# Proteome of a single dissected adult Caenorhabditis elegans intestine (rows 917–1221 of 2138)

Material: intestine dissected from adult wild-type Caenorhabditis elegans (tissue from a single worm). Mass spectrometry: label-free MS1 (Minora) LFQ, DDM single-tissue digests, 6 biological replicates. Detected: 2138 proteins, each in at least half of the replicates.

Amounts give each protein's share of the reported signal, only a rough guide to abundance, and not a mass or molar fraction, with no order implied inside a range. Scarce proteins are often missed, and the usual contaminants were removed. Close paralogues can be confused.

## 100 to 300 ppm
adh-5 (Alcohol dehydrogenase class-3); arp-1 (Actin-Related Proteins); C05D11.1 (Uncharacterized protein C05D11.1); cuc-1 (Copper chaperone); dhs-30 (Rhodanese domain-containing protein); mlc-5 (Myosin-2 essential light chain); prx-11 (PeRoXisome assembly factor); rbm-3.1 (RRM domain-containing protein); vbh-1 (RNA helicase).

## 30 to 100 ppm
abcf-3 (ABC transporter, class F); abhd-3.1 (Hydrolase_4 domain-containing protein); acbp-3 (Acyl-CoA-binding protein homolog 3); acs-11 (Fatty Acid CoA Synthetase family); acs-7 (Acyl-CoA synthetase 7); agxt-1 (Alanine--glyoxylate aminotransferase); akap-1 (KH domain-containing protein akap-1); alg-1 (Protein argonaute); alh-7 (Aldedh domain-containing protein); alh-9 (Putative aldehyde dehydrogenase family 7 member A1 homolog); amt-4 (Ammonium transporter); aqp-4 (AQuaPorin or aquaglyceroporin related); arx-1 (Actin-related protein 3); arx-2 (Actin-related protein 2); arx-4 (Probable actin-related protein 2/3 complex subunit 2); asp-14 (Peptidase A1 domain-containing protein); atx-2 (Ataxin-2 homolog); B0272.4 (Uncharacterized protein B0272.4); baf-1 (Barrier-to-autointegration factor 1); C06H5.6 (MFS domain-containing protein); C08F8.9 (Uncharacterized protein); C11D2.7 (PUA domain-containing protein); C17C3.1 (Acyl-coenzyme A thioesterase 8).
C17H12.8 (CUB_2 domain-containing protein); C18A11.3 (DUF4309 domain-containing protein); C23H5.8 (Reelin domain-containing protein); C27H6.8 (MYG1 protein C27H6.8); C29F7.3 (UMP-CMP kinase 1); C29H12.2 (TPT domain-containing protein); C31H5.6 (BAAT/acyl-CoA thioester hydrolase protein); C37C3.2 (Eukaryotic translation initiation factor 5); C49A9.5 (Uncharacterized protein); C49C8.5 (Fibrinogen C-terminal domain-containing protein); C50F4.1 (CHK domain-containing protein); C52B11.5 (NF-kappa-B inhibitor-interacting Ras-like protein 1); cap-1 (F-actin-capping protein subunit alpha); cap-2 (F-actin-capping protein subunit beta); cars-1 (cysteine--tRNA ligase); cdc-42 (Cell division control protein 42 homolog); cdkr-3 (CDK5RAP3 protein homolog); cdr-2 (CaDmium Responsive); CELE_F10C1.9 (Lamin); CELE_F13G3.10 (HYPK_UBA domain-containing protein); CELE_F20G2.2 (DeHydrogenases, Short chain); CELE_F22E5.1 (Uncharacterized protein); CELE_F25H2.4 (MPN domain-containing protein).
CELE_F32D8.12 (FAD-binding PCMH-type domain-containing protein); CELE_F37C12.3 (Acyl carrier protein); CELE_F38A5.2 (TraB domain-containing protein); CELE_F38B6.4 (Trifunctional purine biosynthetic protein adenosine-3); CELE_F42A10.7 (MD-2-related lipid-recognition domain-containing protein); CELE_F46C5.9 (WD_REPEATS_REGION domain-containing protein); CELE_F49C12.7 (CHK domain-containing protein); CELE_F56D5.6 (FK506-binding protein 5-like); CELE_F57C2.5 (Adipocyte plasma membrane-associated protein); CELE_F58F9.3 (Restriction endonuclease); CELE_H34I24.2 (CUB domain-containing protein); CELE_K11H12.4 (CUB_2 domain-containing protein); CELE_R07E5.7 (Uncharacterized protein); CELE_R09F10.1 (Papain family cysteine protease); CELE_R148.3 (DUF4476 domain-containing protein); CELE_R186.3 (Signal recognition particle receptor subunit beta); CELE_R31.2 (ANK_REP_REGION domain-containing protein); CELE_R53.5 (Peroxiredoxin-like 2 activated in M-CSF stimulated monocytes); CELE_T01D3.6 (IgGFc-binding protein-like); CELE_T04F3.4 (EF-hand domain-containing protein); CELE_T05C3.6 (PLD phosphodiesterase domain-containing protein); CELE_T13F3.6 (DUF19 domain-containing protein); CELE_T15B7.1 (Fibrinogen C-terminal domain-containing protein).
CELE_T19D12.1 (VWFA domain-containing protein); CELE_T24C12.3 (PfkB domain-containing protein); CELE_T28F3.8 (EGF-like domain-containing protein); CELE_VF13D12L.3 (Malate dehydrogenase); CELE_W04B5.3 (Galectin domain-containing protein); CELE_W04C9.2 (MICOS complex subunit MIC13); CELE_W04G3.5 (Pribosyltran_N domain-containing protein); CELE_W09D10.1 (Arf-GAP domain-containing protein); CELE_Y25C1A.13 (Delta(3,5)-Delta(2,4)-dienoyl-CoA isomerase, mitochondrial); CELE_Y39G8B.1 (Aldo_ket_red domain-containing protein); CELE_Y47G6A.18 (Golgi phosphoprotein 3 homolog sauron); CELE_Y48C3A.3 (Failed axon connections homolog); CELE_Y50D4B.4 (PAW domain-containing protein); CELE_Y53F4B.18 (Amidase domain-containing protein); CELE_Y53G8AR.6 (SAP domain-containing protein); CELE_Y54G2A.45 (Lipase_3 domain-containing protein); CELE_Y69A2AR.3 (NADH dehydrogenase [ubiquinone] flavoprotein 3, mitochondrial); CELE_Y71G12B.10 (hydroxymethylglutaryl-CoA lyase); CELE_Y73B6BL.31 (TPT domain-containing protein); CELE_Y87G2A.2 (Acyl-coenzyme A thioesterase 8); CELE_Y94H6A.10 (Ulp1 protease family, C-terminal catalytic domain containing protein); CELE_ZK1320.9 (Acetyl-CoA hydrolase); CELE_ZK550.3 (Peptidase_M3 domain-containing protein).
CELE_ZK899.2 (Acyltransferase 3 domain-containing protein); cgr-1 (CRAL/TRIO and GOLD domain suppressor of activated Ras); clec-41 (C-type LECtin); clec-83 (C-type lectin domain-containing protein); clec-84 (C-type lectin domain-containing protein); cmd-1 (Calmodulin); cpt-5 (Carn_acyltransf domain-containing protein); cth-2 (Putative cystathionine gamma-lyase 2); cyp-35a2 (CYtochrome P450 family); cyp-35a3 (CYtochrome P450 family); cyp-37a1 (CYtochrome P450 family); cysl-3 (Cysteine synthase 3); dad-1 (Dolichyl-diphosphooligosaccharide--protein glycosyltransferase subunit dad-1); daf-36 (Cholesterol 7-desaturase); dao-5 (Nucleolar protein dao-5); decr-1.3 (Probable 2,4-dienoyl-CoA reductase 3 [(3E)-enoyl-CoA-producing]); dhcr-24 (Delta(24)-sterol reductase homolog dhcr-24); dhs-12 (DeHydrogenases, Short chain); dhs-22 (DeHydrogenases, Short chain); dhs-24 (DeHydrogenases, Short chain); did-2 (Doa4-Independent Degradation, homologous to yeast Did2); dlat-2 (2-oxoacid_dh domain-containing protein); dlc-1 (Dynein light chain 1, cytoplasmic).
dnc-2 (Probable dynactin subunit 2); dnj-13 (J domain-containing protein); dnj-19 (DNaJ domain (Prokaryotic heat shock protein)); dpf-4 (Peptidase_S9 domain-containing protein); dpf-5 (acylaminoacyl-peptidase); dpy-11 (Thioredoxin domain-containing protein); dpy-30 (Dosage compensation protein dpy-30); dss-1 (Probable 26S proteasome complex subunit dss-1); dyn-1 (Dynamin); egl-4 (cGMP-dependent protein kinase egl-4); eif-1.a (Eukaryotic translation initiation factor 4C); eif-2beta (Eukaryotic translation initiation factor 2 subunit 2); eif-3.F (Eukaryotic translation initiation factor 3 subunit F); eif-6 (Eukaryotic translation initiation factor 6); elo-3 (Putative fatty acid elongase 3); emc-2 (ER membrane protein complex subunit 2); ent-2 (Equilibrative Nucleoside Transporter); epg-3 (Ectopic P granules protein 3); ept-1 (EthanolaminePhosphoTransferase 1 homolog); F13E6.1 (Uncharacterized protein F13E6.1); F26H9.5 (Probable phosphoserine aminotransferase); F27D4.4 (Zinc finger CCCH domain-containing protein 15 homolog); F35C8.5 (Cholesterol 25-hydroxylase-like protein).
F40A3.3 (Phosphatidylethanolamine-binding protein homolog F40A3.3); F52B11.2 (Probable phosphomannomutase); F54A3.5 (MICOS complex subunit Mic10); faah-3 (Amidase domain-containing protein); famh-136 (FAM161 homolog famh-136); fce-1 (CAAX prenyl protease 1 homolog); fitm-2 (Acyl-coenzyme A diphosphatase FITM2); fubl-2 (K Homology domain-containing protein); gba-4 (Putative glucosylceramidase 4); gfat-2 (glutamine--fructose-6-phosphate transaminase (isomerizing)); glrx-10 (Glutaredoxin-1); glrx-3 (Glutaredoxin 3); glrx-5 (Glutaredoxin domain-containing protein); gly-5 (Polypeptide N-acetylgalactosaminyltransferase 5); gmps-1 (Probable GMP synthase [glutamine-hydrolyzing]); gop-3 (SAM50-like protein gop-3); gpc-2 (G protein gamma domain-containing protein); gsk-3 (Glycogen synthase kinase-3); gst-10 (Glutathione S-transferase P 10); gst-26 (Glutathione S-Transferase); gstk-1 (Glutathione S-transferase kappa 1); guk-1 (guanylate kinase); hacd-1 (Hydroxy-Acyl-CoA Dehydrogenase).
hgo-1 (Homogentisate 1,2-dioxygenase); hint-1 (Histidine triad nucleotide-binding protein 1); hmg-1.1 (HMG box domain-containing protein); hmt-1 (Heavy metal tolerance factor 1); hpo-29 (N-alpha-acetyltransferase 16, NatA auxiliary subunit); hrpa-1 (Heterogeneous nuclear ribonucleoprotein A1); hsp-17 (SHSP domain-containing protein); hsp-75 (HATPase_c domain-containing protein); hum-4 (Heavy chain, Unconventional Myosin); ile-2 (L-type lectin-like domain-containing protein); ima-2 (Importin subunit alpha-2); ima-3 (Importin subunit alpha-3); inx-16 (Innexin-16); ipla-1 (Intracellular phospholipase A1); K05C4.2 (Protein jagunal homolog); K12H4.5 (Uncharacterized protein K12H4.5); lbp-5 (Fatty acid-binding protein homolog 5); lea-1 (Plant Late Embryo Abundant (LEA) related); let-92 (Serine/threonine-protein phosphatase 2A catalytic subunit); lmtr-2 (Ragulator complex protein LAMTOR2 homolog); mag-1 (Protein mago nashi homolog); map-2 (Methionine aminopeptidase 2); math-33 (Ubiquitin carboxyl-terminal hydrolase 7).
mbf-1 (HTH cro/C1-type domain-containing protein); mboa-6 (Lysophospholipid acyltransferase 5); mct-4 (MFS_4 domain-containing protein); mct-6 (MFS domain-containing protein); mek-5 (KH domain-containing protein); mev-1 (Succinate dehydrogenase cytochrome b560 subunit, mitochondrial); mig-6 (Papilin); mma-1 (Leucine-rich PPR motif-containing protein, mitochondrial); mpc-2 (Probable mitochondrial pyruvate carrier 2); mpdu-1 (Mannose-P-dolichol utilization defect 1 protein homolog); mrpl-12 (Mitochondrial Ribosomal Protein, Large); mrpl-44 (Large ribosomal subunit protein mL44); mrps-27 (Ig-like domain-containing protein); msi-1 (RNA-binding protein Musashi homolog 1); msp-38 (Major sperm protein 38); mtss-1 (Single-stranded DNA-binding protein, mitochondrial); ndub-2 (Probable NADH dehydrogenase [ubiquinone] 1 beta subcomplex subunit 2, mitochondrial); nduf-5 (NADH dehydrogenase [ubiquinone] iron-sulfur protein 5); nduo-1 (NADH-ubiquinone oxidoreductase chain 1); nduo-5 (NADH-ubiquinone oxidoreductase chain 5); ndus-8 (Probable NADH dehydrogenase [ubiquinone] iron-sulfur protein 8, mitochondrial); ned-8 (Ubiquitin-like protein NEDD8); nifk-1 (RRM domain-containing protein).
nkat-3 (Aminotran_1_2 domain-containing protein); nlp-40 (Neuropeptide-like peptides nlp-40); nola-3 (Putative H/ACA ribonucleoprotein complex subunit 3); nsf-1 (Vesicle-fusing ATPase); nsun-1 (26S rRNA (cytosine-C(5))-methyltransferase nsun-1); nsun-2 (tRNA (cytosine(34)-C(5))-methyltransferase); oxy-5 (Uncharacterized protein); pbs-3 (Proteasome subunit beta type-3); pbs-5 (Proteasome subunit pbs-5); pcn-1 (Proliferating cell nuclear antigen); pfd-3 (Probable prefoldin subunit 3); pfd-6 (Probable prefoldin subunit 6); pfkb-1.1 (6PF2K domain-containing protein); pfn-2 (Profilin-2); pgam-5 (Serine/threonine-protein phosphatase Pgam5, mitochondrial); pgp-6 (p-GlycoProtein related); pgp-9 (p-GlycoProtein related); pho-11 (Putative acid phosphatase 11); plst-1 (PLaSTin (Actin bundling protein) homolog); praf-3 (PRA1 family protein); prp-19 (Pre-mRNA-processing factor 19); prx-14 (Peroxisomal membrane protein PEX14); prx-3 (Peroxisomal assembly protein PEX3).
ptr-24 (SSD domain-containing protein); pud-4 (PUD1_2 domain-containing protein); puf-12 (Pumilio domain-containing protein 12); R07B1.3 (Uncharacterized protein R07B1.3); R102.4 (Uncharacterized protein R102.4); ran-3 (Regulator of chromosome condensation); ran-4 (Probable nuclear transport factor 2); rnp-4 (RNA-binding protein rnp-4); romo-1 (Reactive oxygen species modulator 1); rpia-1 (Probable-ribose 5-phosphate isomerase); rpn-13 (Proteasomal ubiquitin receptor ADRM1 homolog); rsp-2 (Probable splicing factor, arginine/serine-rich 2); scav-4 (SCAVenger receptor (CD36 family) related); scb-1 (MRG domain-containing protein); sec-22 (Yeast SEC homolog); sel-1 (S5 DRBM domain-containing protein); sfxn-1.5 (Sidoreflexin); skr-1 (Skp1-related protein); skr-3 (Skp1-related protein); slc-36.2 (Aa_trans domain-containing protein); snr-1 (Small nuclear ribonucleoprotein Sm D3); snr-3 (Probable small nuclear ribonucleoprotein Sm D1); snr-4 (Probable small nuclear ribonucleoprotein Sm D2).
snr-7 (Probable small nuclear ribonucleoprotein G); snx-1 (PX domain-containing protein); sqv-4 (UDP-glucose 6-dehydrogenase); srdh-1 (threonine ammonia-lyase); T28D9.1 (Uncharacterized protein T28D9.1); tin-44 (Probable mitochondrial import inner membrane translocase subunit tin-44); tmem-120 (TMEM (Human TransMEMbrane protein) homolog); tomm-20 (Mitochondrial import receptor subunit TOM20 homolog); tomm-22 (Mitochondrial import receptor subunit TOM22 homolog); ttr-48 (TransThyretin-Related family domain); ttr-51 (TransThyretin-Related family domain); ttx-7 (Inositol monophosphatase ttx-7); txdc-17 (Thioredoxin domain-containing protein 17); txl-1 (ThioredoXin-Like); uaf-1 (Splicing factor U2AF 65 kDa subunit); uba-5 (Ubiquitin-like modifier-activating enzyme 5); ubc-13 (Ubiquitin-conjugating enzyme E2 13); ubc-20 (E2 ubiquitin-conjugating enzyme); ubh-4 (Ubiquitin carboxyl-terminal hydrolase ubh-4); ubql-1 (Ubiquilin); ubxn-1 (UBX domain-containing protein 1); uev-1 (Ubiquitin-conjugating enzyme E2 variant 1); ufl-1 (E3 UFM1-protein ligase 1 homolog).
ufm-1 (Ubiquitin-fold modifier 1); ugt-12 (glucuronosyltransferase); ugt-29 (glucuronosyltransferase); ugt-49 (UDP-glucuronosyltransferase); unc-116 (Kinesin heavy chain); unc-32 (V-type proton ATPase 116 kDa subunit a 1); vha-20 (Vacuolar H ATPase); vha-4 (V-type proton ATPase 21 kDa proteolipid subunit c''); wah-1 (Worm AIF (Apoptosis inducing factor) Homolog); wars-1 (tryptophan--tRNA ligase); Y39B6A.33 (Ribosome biogenesis protein NOP53); Y48A6B.3 (Putative H/ACA ribonucleoprotein complex subunit 2-like protein); Y92H12BR.3 (Uncharacterized protein Y92H12BR.3); yars-1 (Tyrosine--tRNA ligase); zig-11 (Ig-like domain-containing protein); zig-9 (Ig-like domain-containing protein); ZK1307.1 (Uncharacterized protein ZK1307.1); ZK1320.3 (Uncharacterized protein ZK1320.3); ZK673.2 (Probable adenylate kinase isoenzyme ZK673.2); ztf-7 (Zinc finger protein ztf-7).